UL117, Protein UL117, Human cytomegalovirus [F5HFA5]

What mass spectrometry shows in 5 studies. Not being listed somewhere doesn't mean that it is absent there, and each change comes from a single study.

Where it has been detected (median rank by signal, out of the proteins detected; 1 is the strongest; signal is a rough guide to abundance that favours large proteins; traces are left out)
  HFFF2 cells (Homo sapiens with Human betaherpesvirus 5) | rank 2300 of 6800 (1 study)
  fibroblasts (Homo sapiens with Human betaherpesvirus 5) | rank 2400 of 6900 (1 study)
  fibroblasts (Homo sapiens with human cytomegalovirus) | rank 3700 of 6600 (1 study)
  HFFF-TERT fibroblasts (Homo sapiens with Human betaherpesvirus 5) | rank 4400 of 7000 (2 studies, 3700 to 5100)
  HFFF-TERT fibroblasts (Homo sapiens with human cytomegalovirus) | rank 5000 of 7300 (1 study)